Title: PSCA (Prostate stem cell antigen), Homo sapiens

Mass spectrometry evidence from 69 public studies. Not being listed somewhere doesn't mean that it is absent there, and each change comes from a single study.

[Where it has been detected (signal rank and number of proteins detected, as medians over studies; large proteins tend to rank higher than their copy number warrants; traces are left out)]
* feces: no. 54 of 610 (1 study)
* urine: no. 150 of 1100 (11 studies, middle half 120 to 350)
* skin organoid epidermis: no. 390 of 7100 (1 study)
* ocular surface: no. 230 of 1600 (1 study)
* semen: no. 250 of 1300 (2 studies, 62 to 430)
* amniotic fluid: no. 300 of 1800 (1 study)
* tear fluid: no. 430 of 2700 (4 studies, 120 to 880)
* colon organoids: no. 600 of 4500 (2 studies, 110 to 1100)
* seminal plasma: no. 280 of 780 (1 study)
* EGI-1 cells: no. 830 of 5800 (1 study)
* MCF10A cells: no. 1200 of 6900 (4 studies, 740 to 1800)
* bronchial epithelial cells: no. 900 of 3700 (1 study)
* nasal epithelium ALI culture: no. 1000 of 4300 (1 study)
* sperm: no. 1000 of 4000 (5 studies, 780 to 1800)
* nasal epithelium ALI culture (Homo sapiens with Severe acute respiratory syndrome coronavirus 2): no. 1100 of 4300 (1 study)
* sputum: no. 860 of 1800 (2 studies, 390 to 1300)
* tear fluid and conjunctival cells: no. 700 of 1100 (1 study)
* urinary bladder: no. 1500 of 4600 (1 study)
* HPAC cells: no. 1100 of 2400 (3 studies, 290 to 3000)
* QH cells: no. 1400 of 3500 (1 study)
* uterine fluid: no. 1200 of 2400 (1 study)
* urothelial cells: no. 2200 of 7500 (1 study)
* urothelial cells (Homo sapiens with BK polyomavirus): no. 2400 of 7500 (1 study)
* LM3 cells: no. 2400 of 5300 (1 study)
* HPAF-II cells: no. 2300 of 4900 (1 study)
* esophagus: no. 2700 of 5900 (2 studies, 2100 to 3200)
* Capan-2 cells: no. 3000 of 4900 (1 study)
* OECM-1 cells: no. 3800 of 6700 (1 study)
* BT-20 cells: no. 4600 of 8100 (1 study)
* SK-MEL-28 cells: no. 5900 of 11000 (1 study)
* placenta barrier model: no. 4900 of 7200 (1 study)
* SU.86.86 cells: no. 5300 of 7900 (1 study)

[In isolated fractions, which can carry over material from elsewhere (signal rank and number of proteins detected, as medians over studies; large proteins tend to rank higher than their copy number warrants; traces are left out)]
* urine, extracellular vesicles: no. 77 of 1100 (9 studies, middle half 33 to 150)
* seminal plasma, extracellular vesicles: no. 160 of 2200 (1 study)
* MCF10A cells, extracellular vesicles: no. 140 of 1300 (2 studies, 120 to 160)
* saliva, extracellular vesicles: no. 280 of 1100 (1 study)
* amniotic fluid, extracellular vesicles: no. 370 of 1900 (1 study)
* pancreatic ductal adenocarcinoma cells, secretome: no. 560 of 3100 (1 study)

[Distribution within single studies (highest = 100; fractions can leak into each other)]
* HCC1419 cells 100, BT-20 cells 6, HCC38 cells 5, HCC1143 cells 3, down to T47D cells 2
* HPAC cells 100, SW1990 cells 10

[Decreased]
* human 22Rv1 prostate cancer cells vs human RWPE-1 benign prostate epithelial cells | 22Rv1 prostate cancer cells vs benign RWPE-1 cells, both in MEM | quantified only in RWPE-1 MEM (n=3)
* human LNCaP prostate cancer cells vs human RWPE-1 benign prostate epithelial cells | LNCaP prostate cancer cells vs benign RWPE-1 cells, both in MEM | quantified only in RWPE-1 MEM (n=3)
* human PC3 prostate cancer cells vs human RWPE-1 benign prostate epithelial cells | PC3 prostate cancer cells vs benign RWPE-1 cells, both in MEM | quantified only in RWPE-1 MEM (n=3)
* human RWPE-1 benign prostate epithelial cells | KSFM vs MEM culture medium in RWPE-1 cells | 6.3-fold (n=3)
* human SKBR3 cells | 10-fold excess cysteine vs complete medium (24 h) | 1.8-fold (n=3)
* urine of adult people | CKD stage 5 vs healthy controls | 4.1-fold (n=6)